# RIO2 non-specific serine/threonine protein kinase, Candida albicans

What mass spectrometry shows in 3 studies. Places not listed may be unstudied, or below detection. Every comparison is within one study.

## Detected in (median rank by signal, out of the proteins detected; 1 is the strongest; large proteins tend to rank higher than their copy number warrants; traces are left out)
cultured cells	rank 1600 of 3800 (2 studies, 1400 to 1800)
bone marrow-derived macrophages (Mus musculus with Candida albicans)	rank 6400 of 9300 (1 study)

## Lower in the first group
Lee medium vs YNB minimal medium [Candida albicans SC5314 cells]: 2.9x (n=4)